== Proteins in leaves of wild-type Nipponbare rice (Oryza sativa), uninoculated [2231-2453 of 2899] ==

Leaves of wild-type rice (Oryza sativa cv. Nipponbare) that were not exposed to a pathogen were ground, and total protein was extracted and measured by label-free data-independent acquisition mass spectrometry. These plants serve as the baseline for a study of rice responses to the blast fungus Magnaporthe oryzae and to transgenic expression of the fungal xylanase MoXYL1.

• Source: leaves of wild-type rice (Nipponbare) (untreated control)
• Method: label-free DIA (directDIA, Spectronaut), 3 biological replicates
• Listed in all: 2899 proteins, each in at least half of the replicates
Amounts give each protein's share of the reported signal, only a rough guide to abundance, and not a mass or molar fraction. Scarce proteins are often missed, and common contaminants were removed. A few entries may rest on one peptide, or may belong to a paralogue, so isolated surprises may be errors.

Rank	Symbol	Description	Share (ppm)	Detected in
2231	CPS4	Syn-copalyl diphosphate synthase, chloroplastic	21	3/3
2232	LOC_Os11g30560	Oxidoreductase, short chain dehydrogenase/reductase family protein, expressed	21	3/3
2233	AT7	Acyl transferase 7	21	3/3
2234	LOC_Os03g54760	36I5.1	21	3/3
2235	LOC_Os10g04620	Hydrolase, alpha/beta fold family protein, putative, expressed	21	3/3
2236	MRS2-A	Magnesium transporter MRS2-A, chloroplastic	21	3/3
2237	LOC_Os03g44310	Translation initiation factor eIF2B subunit delta	21	3/3
2238	LOC_Os03g46710	FYVE zinc finger family protein, expressed	21	3/3
2239	LOC_Os03g02710	Hydroxymethylglutaryl-CoA synthase	21	3/3
2240	LOC_Os03g55704	Expressed protein	21	3/3
2241	LOC_Os12g22284	ABC-2 type transporter family protein, expressed	21	3/3
2242	LOC_Os03g27480	Carboxypeptidase	21	3/3
2243	LOC_Os10g19860	Myosin, putative, expressed	21	3/3
2244	LOC_Os03g47010	Endo-1,4-beta-xylanase, putative, expressed	21	3/3
2245	Os06g0327300	Thioredoxin reductase NTRA	21	3/3
2246	NRAMP2	Metal transporter Nramp2	21	3/3
2247	Os10g0138100	Probable aldehyde oxidase 1	21	3/3
2248	LOC_Os03g18410	DNA-directed RNA polymerases I and III subunit RPAC1	21	3/3
2249	LOC_Os03g06270	Retrotransposon protein, putative, unclassified	21	3/3
2250	LOC_Os10g39260	Eukaryotic aspartyl protease family protein, expressed	21	3/3
2251	LOC_Os12g03340	Expressed protein	21	3/3
2252	Os03g0291500	Asparagine synthetase [glutamine-hydrolyzing] 1	21	3/3
2253	LOC_Os03g15560	Expressed protein	21	3/3
2254	LOC_Os03g57430	Expressed protein	21	3/3
2255	LOC_Os12g27090	Expressed protein	21	3/3
2256	Os01g0616400	Zinc finger CCCH domain-containing protein 8	21	3/3
2257	Os03g0565500	Elongation factor G, mitochondrial	20	3/3
2258	LOC_Os12g42140	G-patch domain containing protein, expressed	20	3/3
2259	IRL6	Plant intracellular Ras-group-related LRR protein 6	20	3/3
2260	LOC_Os11g05870	Harpin-induced protein 1 containing protein, expressed	20	3/3
2261	LOC_Os03g02756	1,3-beta-glucan synthase component bgs3, putative, expressed	20	3/3
2262	PHR2	Protein PHOSPHATE STARVATION RESPONSE 2	20	3/3
2263	SALT	Salt stress-induced protein	20	3/3
2264	LOC_Os03g64030	Expressed protein	20	3/3
2265	LOC_Os03g02320	Os03g0114300 protein	20	3/3
2266	LOC_Os11g29120	O-fucosyltransferase family protein	20	3/3
2267	LOC_Os03g18550	Mitochondrial carrier protein, expressed	20	3/3
2268	CYP76M7	Ent-cassadiene C11-alpha-hydroxylase 1	20	3/3
2269	BASS5	Probable sodium/metabolite cotransporter BASS5, chloroplastic	20	3/3
2270	LOC_Os03g48100	Expressed protein	20	3/3
2271	Os01g0693900	Peptidyl-tRNA hydrolase, mitochondrial	20	3/3
2272	LOC_Os12g06210	Harpin-induced protein 1 containing protein	20	3/3
2273	LOC_Os03g27950	Os03g0397300 protein	20	2/3
2274	LOC_Os03g06330	non-specific serine/threonine protein kinase	20	3/3
2275	LOC_Os11g11100	BZIP transcription factor family protein, expressed	20	3/3
2276	YSL14	Probable metal-nicotianamine transporter YSL14	20	3/3
2277	LOC_Os12g06260	Harpin-induced protein 1 containing protein, expressed	20	3/3
2278	Os08g0159900	DEAD-box ATP-dependent RNA helicase 42	20	3/3
2279	LOC_Os03g25150	Transposon protein, putative, unclassified, expressed	20	3/3
2280	WSS1	Receptor protein kinase WSS1	20	3/3
2281	LOC_Os03g60880	Permease I, putative, expressed	20	3/3
2282	LOC_Os12g38380	Os12g0571900 protein	20	3/3
2283	HMA4	Copper-transporting ATPase HMA4	20	3/3
2284	LOC_Os10g26140	Colon cancer-associated protein Mic1-like containing protein, expressed	20	3/3
2285	LOC_Os11g17970	Os11g0282800 protein	20	3/3
2286	LOC_Os03g04660	Cytochrome P450 family protein, expressed	20	3/3
2287	XOAT11	Probable xylan O-acetyltransferase 11	20	3/3
2288	LOGL1	Probable cytokinin riboside 5'-monophosphate phosphoribohydrolase LOGL1	20	3/3
2289	LOC_Os03g40020	DEAD/DEAH box helicase family protein, putative, expressed	20	3/3
2290	LOC_Os03g58620	Os03g0800500 protein	20	3/3
2291	RSH1	Putative GTP diphosphokinase RSH1, chloroplastic	20	3/3
2292	LOC_Os10g37690	Inner membrane protein OXA1-like, mitochondrial, putative, expressed	20	3/3
2293	D14L	Probable esterase D14L	19	3/3
2294	LOC_Os03g10990	Os03g0207900 protein	19	3/3
2295	CESA7	Cellulose synthase A catalytic subunit 7 [UDP-forming]	19	3/3
2296	LOC_Os12g18140	Os12g0279000 protein	19	3/3
2297	FTIP1	FT-interacting protein 1	19	3/3
2298	LOC_Os11g07916	Nitrogen fixation protein, putative, expressed	19	3/3
2299	SHL2	Probable RNA-dependent RNA polymerase SHL2	19	3/3
2300	LOC_Os03g06290	PA domain containing protein, expressed	19	3/3
2301	Os09g0383400	DEAD-box ATP-dependent RNA helicase 22	19	3/3
2302	LOC_Os03g47120	CBS domain-containing protein, putative, expressed	19	3/3
2303	Os02g0637000	Putative ripening-related protein 2	19	3/3
2304	LOC_Os03g57320	Expressed protein	19	3/3
2305	LOC_Os03g23970	diphthine methyl ester synthase	19	3/3
2306	LOC_Os03g01210	Os03g0101800 protein	19	3/3
2307	LOC_Os10g36870	Os10g0512700 protein	19	3/3
2308	KPHMT1	3-methyl-2-oxobutanoate hydroxymethyltransferase 1, mitochondrial	19	3/3
2309	LOC_Os11g34710	Purple acid phosphatase	19	3/3
2310	LOC_Os03g10100	Sugar transporter family protein, expressed	19	3/3
2311	LOC_Os03g58430	40S ribosomal protein S15, putative, expressed	19	3/3
2312	MAN2	Mannan endo-1,4-beta-mannosidase 2	19	3/3
2313	Os02g0641800	DEAD-box ATP-dependent RNA helicase 8	19	3/3
2314	LOC_Os03g13800	NHP2-like protein 1, putative, expressed	19	3/3
2315	LOC_Os03g19350	Lon protease homolog, mitochondrial	19	2/3
2316	LOC_Os03g06950	Ubiquitin carboxyl-terminal hydrolase family protein, expressed	19	3/3
2317	LOC_Os03g57140	Expressed protein	19	3/3
2318	LOC_Os11g29230	Os11g0482400 protein	19	3/3
2319	LOC_Os10g37160	Os10g0515900 protein	19	3/3
2320	HXK4	Hexokinase-4, chloroplastic	19	3/3
2321	LOC_Os11g42350	Glutathione synthetase	19	3/3
2322	SIZ1	E3 SUMO-protein ligase SIZ1	19	3/3
2323	MAP70.3	Microtubule-associated protein 70-3	19	3/3
2324	MPK2	Mitogen-activated protein kinase 2	19	3/3
2325	LOC_Os10g33770	Importin-beta N-terminal domain containing protein	19	3/3
2326	Os03g0698800	Zinc finger CCCH domain-containing protein 24	19	3/3
2327	LHP1	Probable chromo domain-containing protein LHP1	19	3/3
2328	LOC_Os10g38540	Glutathione S-transferase	19	2/3
2329	U2AF35B	Splicing factor U2af small subunit B	19	3/3
2330	LOC_Os03g09280	Chitin-inducible gibberellin-responsive protein 2, putative, expressed	19	3/3
2331	FH13	Formin-like protein 13	19	3/3
2332	LOC_Os10g23220	Expressed protein	19	3/3
2333	LOC_Os03g58780	Expressed protein	18	3/3
2334	LOC_Os03g60780	Armadillo/beta-catenin-like repeat family protein, expressed	18	3/3
2335	LOC_Os12g07730	SWIRM domain containing protein, expressed	18	3/3
2336	TPK3	Thiamine pyrophosphokinase 3	18	3/3
2337	Os07g0548300	Pentatricopeptide repeat-containing protein CRP1 homolog, chloroplastic	18	3/3
2338	LOC_Os03g10400	Peptidylprolyl isomerase, putative, expressed	18	3/3
2339	Os02g0177700	CASP-like protein 2C2	18	3/3
2340	PHT1	Putrescine hydroxycinnamoyltransferase 1	18	3/3
2341	LOC_Os03g62720	3' exoribonuclease family, domain 1 containing protein, expressed	18	3/3
2342	LOC_Os03g05330	HEAT repeat family protein, expressed	18	3/3
2343	LOC_Os03g13560	Hydroxyproline-rich glycoprotein family protein, putative, expressed	18	3/3
2344	LOC_Os03g24184	Os03g0356652 protein	18	3/3
2345	TATA	Sec-independent protein translocase protein TATA, chloroplastic	18	3/3
2346	LOC_Os03g18160	Mitochondrial carrier protein, expressed	18	3/3
2347	LOC_Os03g02540	COP9 signalosome complex subunit 1, putative, expressed	18	3/3
2348	LOC_Os10g36980	Os10g0513900 protein	18	3/3
2349	Os05g0277500	Germin-like protein 5-1	18	3/3
2350	LOC_Os03g64170	GDSL-like Lipase/Acylhydrolase family protein, expressed	18	3/3
2351	LOC_Os11g04520	PP2A regulatory subunit TAP46	18	3/3
2352	KIN5A	Kinesin-like protein KIN-5A	18	3/3
2353	LOC_Os12g42850	Amino acid permease family protein, putative, expressed	18	3/3
2354	TOM20	Probable mitochondrial import receptor subunit TOM20	18	3/3
2355	Os02g0134500	CASP-like protein 4A2	18	3/3
2356	CSLD2	Cellulose synthase-like protein D2	18	3/3
2357	LOC_Os11g33030	C2 domain containing protein, expressed	18	3/3
2358	LOC_Os11g05650	Dcp1-like decapping family, putative	18	3/3
2359	LOC_Os10g33540	Long-chain-alcohol oxidase	18	3/3
2360	LOC_Os10g37420	Cytochrome b5, putative, expressed	18	3/3
2361	Os08g0127700	Pre-mRNA-splicing factor SLU7	18	3/3
2362	LOC_Os03g16220	Tropinone reductase, putative, expressed	18	3/3
2363	LOC_Os12g09570	AIG1 family protein, expressed	18	3/3
2364	Os05g0151300	REF/SRPP-like protein Os05g0151300/LOC_Os05g05940	17	2/3
2365	LOC_Os03g10360	SURF1-like protein	17	3/3
2366	LOC_Os11g25860	Os11g0445300 protein	17	3/3
2367	CPT1	Coleoptile phototropism protein 1	17	3/3
2368	LOC_Os03g05260	Tankyrase 1, putative, expressed	17	3/3
2369	LOC_Os03g44780	Elongation factor-like 1	17	3/3
2370	AMT2-1	Ammonium transporter 2 member 1	17	3/3
2371	LOC_Os03g06070	La domain containing protein, expressed	17	3/3
2372	LOC_Os03g03890	non-specific serine/threonine protein kinase	17	3/3
2373	LOC_Os10g41480	Phospho-2-dehydro-3-deoxyheptonate aldolase	17	3/3
2374	LOC_Os03g54780	non-specific serine/threonine protein kinase	17	3/3
2375	SWI3A	SWI/SNF complex subunit SWI3A homolog	17	3/3
2376	LOC_Os03g25270	Os03g0367900 protein	17	3/3
2377	ZIP6	Zinc transporter 6	17	3/3
2378	LOC_Os11g34090	Uncharacterized protein	17	2/3
2379	LOC_Os03g21780	Expressed protein	17	2/3
2380	LOC_Os10g33040	non-specific serine/threonine protein kinase	17	3/3
2381	Os04g0459700	NAP1-related protein 1	17	3/3
2382	LOC_Os12g13150	Expressed protein	17	3/3
2383	LOC_Os03g08630	Dihydrokaempferol 4-reductase, putative, expressed	17	3/3
2384	Os07g0613300	Exportin-T	17	3/3
2385	LOC_Os10g40570	Flavin-containing monooxygenase	17	3/3
2386	Os06g0489200	G patch domain-containing protein TGH homolog	17	3/3
2387	TTA	Protein TITANIA	17	3/3
2388	LOC_Os03g35340	Expressed protein	17	3/3
2389	Os05g0163100	PHD finger protein ALFIN-LIKE 1	17	3/3
2390	LOC_Os10g36470	Methionine aminopeptidase	17	3/3
2391	PHT1-5	Probable inorganic phosphate transporter 1-5	17	3/3
2392	MPK14	Mitogen-activated protein kinase 14	17	3/3
2393	LOC_Os10g26680	pectinesterase	17	3/3
2394	LOC_Os03g10750	CUE domain containing protein, expressed	17	3/3
2395	LOC_Os12g37060	Expressed protein	17	3/3
2396	LOC_Os03g52120	Expressed protein	17	3/3
2397	CPR2	NADPH--cytochrome P450 reductase 2	17	3/3
2398	LOC_Os11g34850	Maf family protein, putative, expressed	17	3/3
2399	LOC_Os11g04180	protein-tyrosine-phosphatase	17	3/3
2400	LOC_Os03g53590	Expressed protein	16	3/3
2401	LOC_Os12g28137	ATPase, AAA family protein	16	3/3
2402	LOC_Os12g07260	DNA-binding protein, putative, expressed	16	3/3
2403	LOC_Os03g05470	non-specific serine/threonine protein kinase	16	3/3
2404	LOC_Os11g09940	Expressed protein	16	3/3
2405	LOC_Os03g14030	Os03g0243900 protein	16	3/3
2406	LOC_Os03g01730	Expressed protein	16	3/3
2407	LOC_Os11g39320	NB-ARC domain containing protein, expressed	16	3/3
2408	GH3.7	Probable indole-3-acetic acid-amido synthetase GH3.7	16	3/3
2409	LOC_Os11g07960	Transferase family protein, expressed	16	3/3
2410	LOC_Os12g35890	Os12g0543600 protein	16	3/3
2411	LOC_Os12g07810	Aldehyde dehydrogenase	16	3/3
2412	Os03g0429000	Cysteine proteinase inhibitor 8	16	3/3
2413	LOC_Os03g20170	ABC transporter family protein, expressed	16	3/3
2414	LOC_Os03g63580	Phosphoesterase family protein, putative, expressed	16	3/3
2415	CYP71Z6	Ent-isokaurene C2/C3-hydroxylase	16	3/3
2416	LOC_Os10g21940	Expressed protein	16	3/3
2417	LOC_Os11g06440	Expressed protein	16	3/3
2418	Os03g0766100	10 kDa prolamin	16	3/3
2419	LOC_Os03g63310	Cytochrome P450 71E1, putative, expressed	16	3/3
2420	LOC_Os11g12330	NB-ARC domain, putative	16	3/3
2421	LOC_Os10g03320	Glycosyltransferase	16	3/3
2422	LOC_Os11g02180	Dual specificity phosphatase, catalytic domain containing protein, expressed	16	3/3
2423	LOC_Os03g27820	Expressed protein	16	3/3
2424	LOC_Os12g21500	Ribosomal RNA-processing protein 42	16	3/3
2425	MSRA5	Peptide methionine sulfoxide reductase A5	16	3/3
2426	SSG4	Protein SUBSTANDARD STARCH GRAIN 4, chloroplastic	16	3/3
2427	LOC_Os03g45619	Cytochrome P450 family protein, expressed	16	3/3
2428	CPK17	Calcium-dependent protein kinase 17	16	3/3
2429	LOC_Os03g04390	Pentatricopeptide, putative, expressed	16	3/3
2430	Os01g0952100	Germin-like protein 1-4	16	3/3
2431	LOC_Os03g51930	Expressed protein	16	3/3
2432	BGLU28	Beta-glucosidase 28	16	3/3
2433	LOC_Os12g34500	Expressed protein	16	3/3
2434	SWEET4	Bidirectional sugar transporter SWEET4	16	3/3
2435	LOC_Os11g01040	Hydrolase, alpha/beta fold family protein	16	3/3
2436	LOC_Os03g01490	Expressed protein	16	3/3
2437	LOC_Os10g40030	Oxidoreductase, short chain dehydrogenase/reductase family protein, expressed	16	3/3
2438	LOC_Os11g17504	Endo-1,31,4-beta-D-glucanase, putative, expressed	16	3/3
2439	LOC_Os03g56470	non-specific serine/threonine protein kinase	16	3/3
2440	NLP3	Protein NLP3	16	3/3
2441	LOC_Os10g04580	GTP-binding protein, putative, expressed	16	3/3
2442	PHT4;1	Probable anion transporter 1, chloroplastic	16	3/3
2443	LOC_Os10g08940	Phosphatidylinositolglycan class O, putative, expressed	16	3/3
2444	Os05g0134300	Putative RNA polymerase II subunit B1 CTD phosphatase RPAP2 homolog	16	3/3
2445	LOC_Os03g06340	Os03g0159200 protein	16	3/3
2446	TRX-X	Thioredoxin X, chloroplastic	16	3/3
2447	SPL15	Squamosa promoter-binding-like protein 15	16	3/3
2448	LOC_Os12g19040	Expressed protein	15	3/3
2449	BGLU30	Beta-glucosidase 30	15	3/3
2450	Os05g0587100	Probable protein phosphatase 2C 52	15	3/3
2451	Os07g0282300	Probable aldehyde oxidase 4	15	2/3
2452	LOC_Os03g61680	Huntingtin interacting protein K, putative, expressed	15	3/3
2453	LOC_Os03g14400	Cytochrome P450 family protein, expressed	15	3/3